Protein abundance in human PANC-1 cells co-cultured with pancreatic stellate cells (1 to 366 of 2197)

PANC-1 pancreatic cancer cells were grown together with human pancreatic stellate cells, the myofibroblast-like cells that form much of the stroma in pancreatic cancer. The lysate therefore contains protein from both cell types. It was digested with trypsin only, without drug treatment.

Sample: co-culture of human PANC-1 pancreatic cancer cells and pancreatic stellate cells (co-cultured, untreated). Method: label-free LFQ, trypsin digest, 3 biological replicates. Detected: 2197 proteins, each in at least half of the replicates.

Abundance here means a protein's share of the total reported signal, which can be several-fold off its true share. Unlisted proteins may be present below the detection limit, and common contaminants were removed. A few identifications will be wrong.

rank,gene,protein_id,protein,share (ppm)
1,ACTG1,P63261,"Actin, cytoplasmic 2",35000
2,EEF1A1/EEF1A1P5,P68104,Elongation factor 1-alpha 1,17000
3,GAPDH,P04406,Glyceraldehyde-3-phosphate dehydrogenase,16000
4,PPIA,P62937,Peptidyl-prolyl cis-trans isomerase A,12000
5,ACTC1/ACTA1,P68032,"Actin, alpha cardiac muscle 1",12000
6,ENO1,P06733,Alpha-enolase,11000
7,ANXA2/ANXA2P2,P07355,Annexin A2,9900
8,ALDOA,P04075,Fructose-bisphosphate aldolase A,9500
9,PKM,P14618,Pyruvate kinase PKM,8600
10,CFL1,P23528,Cofilin-1,7900
11,PFN1,P07737,Profilin-1,7900
12,PRDX1,Q06830,Peroxiredoxin-1,7700
13,YWHAZ,P63104,14-3-3 protein zeta/delta,7700
14,HSPA8,P11142,Heat shock cognate 71 kDa protein,6900
15,ACTN4,O43707,Alpha-actinin-4,6500
16,PGAM1,P18669,Phosphoglycerate mutase 1,6400
17,TPI1,P60174,Triosephosphate isomerase,6300
18,HSPB1,P04792,Heat shock protein beta-1,6000
19,VIM,P08670,Vimentin,5700
20,TPM4,P67936,Tropomyosin alpha-4 chain,5400
21,CALD1,Q05682,Caldesmon,5400
22,FLNA,P21333,Filamin-A,5300
23,NME2/NME2P1,P22392,Nucleoside diphosphate kinase B,5200
24,EIF5A/EIF5A2/EIF5AL1,P63241,Eukaryotic translation initiation factor 5A-1,5200
25,HSP90AB1,P08238,Heat shock protein HSP 90-beta,5000
26,MYH9,P35579,Myosin-9,4900
27,PGK1,P00558,Phosphoglycerate kinase 1,4800
28,TAGLN2,P37802,Transgelin-2,4800
29,SFN,P31947,14-3-3 protein sigma,4800
30,HNRNPA2B1,P22626,Heterogeneous nuclear ribonucleoproteins A2/B1,4600
31,HMGN2,P05204,Non-histone chromosomal protein HMG-17,4300
32,S100A6,P06703,Protein S100-A6,4300
33,KRT8,P05787,"Keratin, type II cytoskeletal 8",4200
34,MYL6,P60660,Myosin light polypeptide 6,4200
35,S100A11,P31949,Protein S100-A11,4200
36,TPM3,P06753,Tropomyosin alpha-3 chain,4200
37,TMSB10,P63313,Thymosin beta-10,4100
38,EEF2,P13639,Elongation factor 2,4000
39,MT2A,P02795,Metallothionein-2,4000
40,HSPA6/HSPA7,P17066,Heat shock 70 kDa protein 6,4000
41,TUBB4B,P68371,Tubulin beta-4B chain,3900
42,CALU,O43852,Calumenin,3800
43,NPM1,P06748,Nucleophosmin,3800
44,PPIB,P23284,Peptidyl-prolyl cis-trans isomerase B,3800
45,HSPE1,P61604,"10 kDa heat shock protein, mitochondrial",3700
46,RAN,P62826,GTP-binding nuclear protein Ran,3600
47,AHNAK,Q09666,Neuroblast differentiation-associated protein AHNAK,3600
48,HMGB1,P09429,High mobility group protein B1,3500
49,PARK7,Q99497,Parkinson disease protein 7,3500
50,LGALS1,P09382,Galectin-1,3500
51,MSN,P26038,Moesin,3400
52,HSPD1,P10809,"60 kDa heat shock protein, mitochondrial",3400
53,EEF1D,P29692,Elongation factor 1-delta,3300
54,KRT18,P05783,"Keratin, type I cytoskeletal 18",3300
55,SH3BGRL3,Q9H299,SH3 domain-binding glutamic acid-rich-like protein 3,3300
56,P4HB,P07237,Protein disulfide-isomerase,3300
57,TPM1,P09493,Tropomyosin alpha-1 chain,3200
58,MDH2,P40926,"Malate dehydrogenase, mitochondrial",3200
59,HNRNPA1/HNRNPA1L2/HNRNPA1L3,P09651,Heterogeneous nuclear ribonucleoprotein A1,3200
60,CALR,P27797,Calreticulin,3200
61,TXN,P10599,Thioredoxin,3200
62,S100A4,P26447,Protein S100-A4,3100
63,EEF1B2,P24534,Elongation factor 1-beta,3000
64,HSPA5,P11021,Endoplasmic reticulum chaperone BiP,3000
65,HNRNPD,Q14103,Heterogeneous nuclear ribonucleoprotein D0,3000
66,HMGB2,P26583,High mobility group protein B2,2900
67,CRIP1,P50238,Cysteine-rich protein 1,2900
68,TUBB,P07437,Tubulin beta chain,2900
69,PREP,P48147,Prolyl endopeptidase,2900
70,YWHAQ,P27348,14-3-3 protein theta,2800
71,PDIA3,P30101,Protein disulfide-isomerase A3,2800
72,CAP1,Q01518,Adenylyl cyclase-associated protein 1,2800
73,NAP1L1,P55209,Nucleosome assembly protein 1-like 1,2800
74,CD44,P16070,CD44 antigen,2700
75,KRT19,P08727,"Keratin, type I cytoskeletal 19",2700
76,GSTP1,P09211,Glutathione S-transferase P,2700
77,HSPA9,P38646,"Stress-70 protein, mitochondrial",2600
78,H2BC4,P62807,Histone H2B type 1-C/E/F/G/I,2500
79,STMN1,P16949,Stathmin,2500
80,MIF,P14174,Macrophage migration inhibitory factor,2500
81,ANXA1,P04083,Annexin A1,2400
82,SOD1,P00441,Superoxide dismutase [Cu-Zn],2400
83,DSTN,P60981,Destrin,2400
84,VCL,P18206,Vinculin,2400
85,HSP90AA1,P07900,Heat shock protein HSP 90-alpha,2400
86,TUBA1B/TUBA4A,P68363,Tubulin alpha-1B chain,2300
87,TAGLN,Q01995,Transgelin,2300
88,SARS1,P49591,"Serine--tRNA ligase, cytoplasmic",2300
89,HSP90B1,P14625,Endoplasmin,2300
90,YWHAG,P61981,14-3-3 protein gamma,2200
91,LDHA,P00338,L-lactate dehydrogenase A chain,2200
92,FKBP1A,P62942,Peptidyl-prolyl cis-trans isomerase FKBP1A,2100
93,TBCA,O75347,Tubulin-specific chaperone A,2100
94,VCP,P55072,Transitional endoplasmic reticulum ATPase,2100
95,HSPA1B/HSPA1A,P0DMV9,Heat shock 70 kDa protein 1B,2100
96,EIF4H,Q15056,Eukaryotic translation initiation factor 4H,2100
97,PTGES3,Q15185,Prostaglandin E synthase 3,2100
98,CTTN,Q14247,Src substrate cortactin,2100
99,HINT1,P49773,Adenosine 5'-monophosphoramidase HINT1,2000
100,LASP1,Q14847,LIM and SH3 domain protein 1,2000
101,ARHGDIA,P52565,Rho GDP-dissociation inhibitor 1,1900
102,UCHL1,P09936,Ubiquitin carboxyl-terminal hydrolase isozyme L1,1900
103,PDIA4,P13667,Protein disulfide-isomerase A4,1900
104,TMSB4X,P62328,Thymosin beta-4,1900
105,FLNC,Q14315,Filamin-C,1900
106,CLIC1,O00299,Chloride intracellular channel protein 1,1900
107,EEF1G,P26641,Elongation factor 1-gamma,1900
108,STIP1,P31948,Stress-induced-phosphoprotein 1,1900
109,LDHB,P07195,L-lactate dehydrogenase B chain,1800
110,YWHAB,P31946,14-3-3 protein beta/alpha,1800
111,PEBP1,P30086,Phosphatidylethanolamine-binding protein 1,1800
112,TKT,P29401,Transketolase,1800
113,HNRNPK,P61978,Heterogeneous nuclear ribonucleoprotein K,1800
114,YWHAE,P62258,14-3-3 protein epsilon,1700
115,HMGA1,P17096,High mobility group protein HMG-I/HMG-Y,1700
116,CSRP1,P21291,Cysteine and glycine-rich protein 1,1700
117,JPT1,Q9UK76,Jupiter microtubule associated homolog 1,1600
118,TUBB8,Q3ZCM7,Tubulin beta-8 chain,1600
119,G6PD,P11413,Glucose-6-phosphate 1-dehydrogenase,1600
120,COTL1,Q14019,Coactosin-like protein,1600
121,EIF4A1,P60842,Eukaryotic initiation factor 4A-I,1600
122,CTDP1,Q9Y5B0,RNA polymerase II subunit A C-terminal domain phosphatase,1600
123,CCT4,P50991,T-complex protein 1 subunit delta,1500
124,PSAP,P07602,Prosaposin,1500
125,CRABP2,P29373,Cellular retinoic acid-binding protein 2,1500
126,NACA,E9PAV3,"Nascent polypeptide-associated complex subunit alpha, muscle-specific form",1500
127,MDH1,P40925,"Malate dehydrogenase, cytoplasmic",1500
128,NME1,P15531,Nucleoside diphosphate kinase A,1500
129,SEPTIN7,Q16181,Septin-7,1500
130,SERPINH1,P50454,Serpin H1,1400
131,PTMA,P06454,Prothymosin alpha,1400
132,TPT1,P13693,Translationally-controlled tumor protein,1400
133,CTSD,P07339,Cathepsin D,1400
134,FHL2,Q14192,Four and a half LIM domains protein 2,1400
135,MYL12A/MYL12B,P19105,Myosin regulatory light chain 12A,1400
136,EZR,P15311,Ezrin,1400
137,PPA1,Q15181,Inorganic pyrophosphatase,1400
138,FSCN1,Q16658,Fascin,1400
139,TALDO1,P37837,Transaldolase,1400
140,ANXA5,P08758,Annexin A5,1300
141,XRCC6,P12956,X-ray repair cross-complementing protein 6,1300
142,CDK1,P06493,Cyclin-dependent kinase 1,1300
143,TXNDC5,Q8NBS9,Thioredoxin domain-containing protein 5,1300
144,PA2G4,Q9UQ80,Proliferation-associated protein 2G4,1300
145,SET/SETSIP,Q01105,Protein SET,1300
146,HSPA4,P34932,Heat shock 70 kDa protein 4,1300
147,TSPYL1,Q9H0U9,Testis-specific Y-encoded-like protein 1,1300
148,PLS3,P13797,Plastin-3,1300
149,H2AC6/H2AC25/H2AC4,Q93077,Histone H2A type 1-C,1300
150,UACA,Q9BZF9,Uveal autoantigen with coiled-coil domains and ankyrin repeats,1200
151,RBM3,P98179,RNA-binding protein 3,1200
152,RNH1,P13489,Ribonuclease inhibitor,1200
153,ANP32A,P39687,Acidic leucine-rich nuclear phosphoprotein 32 family member A,1200
154,LUZP1,Q86V48,Leucine zipper protein 1,1200
155,NONO,Q15233,Non-POU domain-containing octamer-binding protein,1200
156,GPI,P06744,Glucose-6-phosphate isomerase,1200
157,ACTA2/ACTG2,P62736,"Actin, aortic smooth muscle",1200
158,CTSB,P07858,Cathepsin B,1200
159,HNRNPA3,P51991,Heterogeneous nuclear ribonucleoprotein A3,1200
160,SND1,Q7KZF4,Staphylococcal nuclease domain-containing protein 1,1200
161,COPB1,P53618,Coatomer subunit beta,1200
162,PRKCSH,P14314,Glucosidase 2 subunit beta,1200
163,HNRNPM,P52272,Heterogeneous nuclear ribonucleoprotein M,1200
164,CAPZA1,P52907,F-actin-capping protein subunit alpha-1,1200
165,ALDOC,P09972,Fructose-bisphosphate aldolase C,1100
166,PDLIM1,O00151,PDZ and LIM domain protein 1,1100
167,SART1,O43290,U4/U6.U5 tri-snRNP-associated protein 1,1100
168,FARSB,Q9NSD9,Phenylalanine--tRNA ligase beta subunit,1100
169,NCL,P19338,Nucleolin,1100
170,FLNB,O75369,Filamin-B,1100
171,PLIN3,O60664,Perilipin-3,1100
172,CNBP,P62633,CCHC-type zinc finger nucleic acid binding protein,1100
173,CCT5,P48643,T-complex protein 1 subunit epsilon,1100
174,CLIC4,Q9Y696,Chloride intracellular channel protein 4,1100
175,TPM2,P07951,Tropomyosin beta chain,1100
176,RCN1,Q15293,Reticulocalbin-1,1100
177,PRDX3,P30048,"Thioredoxin-dependent peroxide reductase, mitochondrial",1100
178,RPS18,P62269,Small ribosomal subunit protein uS13,1100
179,TBCB,Q99426,Tubulin-folding cofactor B,1100
180,MAP4,P27816,Microtubule-associated protein 4,1100
181,CORO1C,Q9ULV4,Coronin-1C,1100
182,ACTN1,P12814,Alpha-actinin-1,1100
183,UBA1,P22314,Ubiquitin-like modifier-activating enzyme 1,1100
184,GLO1,Q04760,Lactoylglutathione lyase,1100
185,ARPC1B,O15143,Actin-related protein 2/3 complex subunit 1B,1100
186,WDR1,O75083,WD repeat-containing protein 1,1100
187,MAP1A,P78559,Microtubule-associated protein 1A,1100
188,PRDX6,P30041,Peroxiredoxin-6,1100
189,PSMA1,P25786,Proteasome subunit alpha type-1,1100
190,CCT2,P78371,T-complex protein 1 subunit beta,1100
191,ZYX,Q15942,Zyxin,1100
192,ELOC,Q15369,Elongin-C,1100
193,SUMO2/SUMO3,P61956,Small ubiquitin-related modifier 2,1000
194,PRPS1,P60891,Ribose-phosphate pyrophosphokinase 1,1000
195,PSMA5,P28066,Proteasome subunit alpha type-5,1000
196,SEPTIN9,Q9UHD8,Septin-9,1000
197,EIF3A,Q14152,Eukaryotic translation initiation factor 3 subunit A,1000
198,GDI2,P50395,Rab GDP dissociation inhibitor beta,1000
199,HNRNPL,P14866,Heterogeneous nuclear ribonucleoprotein L,990
200,NUDC,Q9Y266,Nuclear migration protein nudC,990
201,PDIA6,Q15084,Protein disulfide-isomerase A6,990
202,PRDX5,P30044,"Peroxiredoxin-5, mitochondrial",990
203,CCT8,P50990,T-complex protein 1 subunit theta,980
204,SEPTIN2,Q15019,Septin-2,980
205,CAPZB,P47756,F-actin-capping protein subunit beta,970
206,S100A10,P60903,Protein S100-A10,970
207,SSB,P05455,Lupus La protein,970
208,TLN1,Q9Y490,Talin-1,970
209,CACYBP,Q9HB71,Calcyclin-binding protein,960
210,TUFM,P49411,"Elongation factor Tu, mitochondrial",960
211,BTF3,P20290,Transcription factor BTF3,960
212,CLTA,P09496,Clathrin light chain A,960
213,CALM3/CALM2/CALM1,P0DP25,Calmodulin-3,950
214,MAPRE1,Q15691,Microtubule-associated protein RP/EB family member 1,940
215,ST13/ST13P5/ST13P4,P50502,Hsc70-interacting protein,940
216,ANXA4,P09525,Annexin A4,930
217,HSPB6,O14558,Heat shock protein beta-6,920
218,RPLP2,P05387,Large ribosomal subunit protein P2,920
219,ELOB,Q15370,Elongin-B,920
220,MYL1/MYL3,P05976,"Myosin light chain 1/3, skeletal muscle isoform",920
221,CD59,P13987,CD59 glycoprotein,900
222,MYH10,P35580,Myosin-10,900
223,FABP5,Q01469,Fatty acid-binding protein 5,900
224,SFPQ,P23246,"Splicing factor, proline- and glutamine-rich",890
225,PTMS,P20962,Parathymosin,890
226,H2AC14/H2AC12/H2AJ/…,Q99878,Histone H2A type 1-J,890
227,PSMB7,Q99436,Proteasome subunit beta type-7,880
228,CKB,P12277,Creatine kinase B-type,870
229,CCT6A,P40227,T-complex protein 1 subunit zeta,870
230,TRIM28,Q13263,Transcription intermediary factor 1-beta,870
231,EIF4B,P23588,Eukaryotic translation initiation factor 4B,870
232,H3C1/H3C15/H3-4/…,P68431,Histone H3.1,860
233,SUB1,P53999,Activated RNA polymerase II transcriptional coactivator p15,860
234,TXNRD1,Q16881,"Thioredoxin reductase 1, cytoplasmic",860
235,UBE2L3/UBE2L5,P68036,Ubiquitin-conjugating enzyme E2 L3,850
236,CORO1B,Q9BR76,Coronin-1B,850
237,GANAB,Q14697,Neutral alpha-glucosidase AB,840
238,TUBA1C,Q9BQE3,Tubulin alpha-1C chain,840
239,FUS,P35637,RNA-binding protein FUS,840
240,LMNA,P02545,Prelamin-A/C,820
241,RUVBL1,Q9Y265,RuvB-like 1,820
242,TXNDC17,Q9BRA2,Thioredoxin domain-containing protein 17,820
243,HSPH1,Q92598,Heat shock protein 105 kDa,820
244,PSMC4,P43686,26S proteasome regulatory subunit 6B,800
245,DPYSL2,Q16555,Dihydropyrimidinase-related protein 2,800
246,PCBP1,Q15365,Poly(rC)-binding protein 1,790
247,PDAP1,Q13442,28 kDa heat- and acid-stable phosphoprotein,790
248,MYDGF,Q969H8,Myeloid-derived growth factor,790
249,GSN,P06396,Gelsolin,790
250,SYNM,O15061,Synemin,780
251,G3BP1,Q13283,Ras GTPase-activating protein-binding protein 1,770
252,HNRNPU,Q00839,Heterogeneous nuclear ribonucleoprotein U,770
253,ARPC5,O15511,Actin-related protein 2/3 complex subunit 5,770
254,TPD52L2,O43399,Tumor protein D54,770
255,HNRNPF,P52597,Heterogeneous nuclear ribonucleoprotein F,760
256,PFDN2,Q9UHV9,Prefoldin subunit 2,760
257,YBX1,P67809,Y-box-binding protein 1,760
258,GRHPR,Q9UBQ7,Glyoxylate reductase/hydroxypyruvate reductase,750
259,SSBP1,Q04837,"Single-stranded DNA-binding protein, mitochondrial",750
260,CHORDC1,Q9UHD1,Cysteine and histidine-rich domain-containing protein 1,750
261,XRCC5,P13010,X-ray repair cross-complementing protein 5,740
262,DBN1,Q16643,Drebrin,740
263,ECH1,Q13011,"Delta(3,5)-Delta(2,4)-dienoyl-CoA isomerase, mitochondrial",740
264,MTPN,P58546,Myotrophin,740
265,TCP1,P17987,T-complex protein 1 subunit alpha,740
266,CCT3,P49368,T-complex protein 1 subunit gamma,730
267,COL1A1,P02452,Collagen alpha-1(I) chain,730
268,H4C1,P62805,Histone H4,730
269,PSMA7,O14818,Proteasome subunit alpha type-7,720
270,FKBP4,Q02790,Peptidyl-prolyl cis-trans isomerase FKBP4,720
271,PSME1,Q06323,Proteasome activator complex subunit 1,720
272,DUT,P33316,"Deoxyuridine 5'-triphosphate nucleotidohydrolase, mitochondrial",710
273,ECHS1,P30084,"Enoyl-CoA hydratase, mitochondrial",710
274,BANF1,O75531,Barrier-to-autointegration factor,710
275,LXN,Q9BS40,Latexin,700
276,RPS12,P25398,Small ribosomal subunit protein eS12,700
277,CCT7,Q99832,T-complex protein 1 subunit eta,700
278,EIF3D,O15371,Eukaryotic translation initiation factor 3 subunit D,700
279,PFN2,P35080,Profilin-2,690
280,H1-2,P16403,Histone H1.2,690
281,ATIC,P31939,Bifunctional purine biosynthesis protein ATIC,690
282,KHDRBS1,Q07666,"KH domain-containing, RNA-binding, signal transduction-associated protein 1",690
283,SYNCRIP,O60506,Heterogeneous nuclear ribonucleoprotein Q,690
284,IMUP,Q9GZP8,Immortalization up-regulated protein,680
285,NUMA1,Q14980,Nuclear mitotic apparatus protein 1,680
286,NASP,P49321,Nuclear autoantigenic sperm protein,680
287,IMPDH2,P12268,Inosine-5'-monophosphate dehydrogenase 2,680
288,GARS1,P41250,Glycine--tRNA ligase,670
289,CNN2,Q99439,Calponin-2,670
290,APEX1,P27695,DNA repair nuclease/redox regulator APEX1,670
291,KPNB1,Q14974,Importin subunit beta-1,670
292,HNRNPH1,P31943,Heterogeneous nuclear ribonucleoprotein H,670
293,NAP1L4,Q99733,Nucleosome assembly protein 1-like 4,670
294,PFKP,Q01813,"ATP-dependent 6-phosphofructokinase, platelet type",660
295,CARHSP1,Q9Y2V2,Calcium-regulated heat-stable protein 1,660
296,YWHAH,Q04917,14-3-3 protein eta,650
297,ATOX1,O00244,Copper transport protein ATOX1,650
298,PGD,P52209,"6-phosphogluconate dehydrogenase, decarboxylating",650
299,TAX1BP3,O14907,Tax1-binding protein 3,650
300,GSTO1,P78417,Glutathione S-transferase omega-1,650
301,GLRX3,O76003,Glutaredoxin-3,640
302,PSMD1,Q99460,26S proteasome non-ATPase regulatory subunit 1,640
303,ATP5F1B,P06576,"ATP synthase F(1) complex subunit beta, mitochondrial",640
304,CDC42,P60953,Cell division control protein 42 homolog,640
305,H1-5,P16401,Histone H1.5,640
306,SNRPN/SNRPB,P63162,Small nuclear ribonucleoprotein-associated protein N,640
307,PSMC3,P17980,26S proteasome regulatory subunit 6A,640
308,EEF1A2,Q05639,Elongation factor 1-alpha 2,640
309,EIF4G1,Q04637,Eukaryotic translation initiation factor 4 gamma 1,630
310,FUBP1,Q96AE4,Far upstream element-binding protein 1,630
311,PEA15,Q15121,Astrocytic phosphoprotein PEA-15,630
312,PTBP1,P26599,Polypyrimidine tract-binding protein 1,630
313,PSMB1,P20618,Proteasome subunit beta type-1,630
314,UGDH,O60701,UDP-glucose 6-dehydrogenase,620
315,CAVIN1,Q6NZI2,Caveolae-associated protein 1,620
316,RPS27A,P62979,Ubiquitin-ribosomal protein eS31 fusion protein,620
317,CBX3,Q13185,Chromobox protein homolog 3,620
318,MTHFD1,P11586,"C-1-tetrahydrofolate synthase, cytoplasmic",620
319,RANBP1,P43487,Ran-specific GTPase-activating protein,620
320,HNRNPAB,Q99729,Heterogeneous nuclear ribonucleoprotein A/B,620
321,HMGB3,O15347,High mobility group protein B3,620
322,EIF3J,O75822,Eukaryotic translation initiation factor 3 subunit J,620
323,EIF3I,Q13347,Eukaryotic translation initiation factor 3 subunit I,610
324,PSMA6,P60900,Proteasome subunit alpha type-6,610
325,PCNA,P12004,Proliferating cell nuclear antigen,610
326,DBNL,Q9UJU6,Drebrin-like protein,610
327,PDCD5,O14737,Programmed cell death protein 5,610
328,ACAT1,P24752,"Acetyl-CoA acetyltransferase, mitochondrial",610
329,CNN1,P51911,Calponin-1,610
330,IQGAP1,P46940,Ras GTPase-activating-like protein IQGAP1,600
331,ACLY,P53396,ATP-citrate synthase,600
332,SCRN1,Q12765,Secernin-1,600
333,DLD,P09622,"Dihydrolipoyl dehydrogenase, mitochondrial",590
334,DYNLL1,P63167,"Dynein light chain 1, cytoplasmic",590
335,AK2,P54819,"Adenylate kinase 2, mitochondrial",590
336,SEPTIN11,Q9NVA2,Septin-11,580
337,NSFL1C,Q9UNZ2,NSFL1 cofactor p47,580
338,EHD1,Q9H4M9,EH domain-containing protein 1,580
339,KIFC1,Q9BW19,Kinesin-like protein KIFC1,580
340,CLTC,Q00610,Clathrin heavy chain 1,580
341,KHSRP,Q92945,Far upstream element-binding protein 2,570
342,CDV3,Q9UKY7,Protein CDV3 homolog,570
343,OLA1,Q9NTK5,Obg-like ATPase 1,570
344,ANXA6,P08133,Annexin A6,570
345,SMS,P52788,Spermine synthase,560
346,PFDN5,Q99471,Prefoldin subunit 5,560
347,RPS8,P62241,Small ribosomal subunit protein eS8,560
348,GDI1,P31150,Rab GDP dissociation inhibitor alpha,560
349,COX17,Q14061,Cytochrome c oxidase copper chaperone,560
350,EIF2S3/EIF2S3B,P41091,Eukaryotic translation initiation factor 2 subunit 3,560
351,S100A16,Q96FQ6,Protein S100-A16,560
352,LIMA1,Q9UHB6,LIM domain and actin-binding protein 1,560
353,EIF5,P55010,Eukaryotic translation initiation factor 5,550
354,ADH5,P11766,Alcohol dehydrogenase class-3,550
355,AHCY,P23526,Adenosylhomocysteinase,550
356,CNDP2,Q96KP4,Cytosolic non-specific dipeptidase,550
357,BOLA2,Q9H3K6,BolA-like protein 2,540
358,SERBP1,Q8NC51,SERPINE1 mRNA-binding protein 1,540
359,ACTR3,P61158,Actin-related protein 3,540
360,PCMT1,P22061,Protein-L-isoaspartate(D-aspartate) O-methyltransferase,540
361,ACTR2,P61160,Actin-related protein 2,540
362,FBL,P22087,rRNA 2'-O-methyltransferase fibrillarin,540
363,MED29,Q9NX70,Mediator of RNA polymerase II transcription subunit 29,540
364,ETFA,P13804,"Electron transfer flavoprotein subunit alpha, mitochondrial",540
365,RHOA,P61586,Transforming protein RhoA,530
366,SBDS,Q9Y3A5,Ribosome maturation protein SBDS,530

The list mixes epithelial markers (KRT8, SFN) with stellate-cell proteins such as caldesmon, TPM4, calumenin and galectin-1. This shows the lysate pools both cell types, with the cancer cell contribution predominating.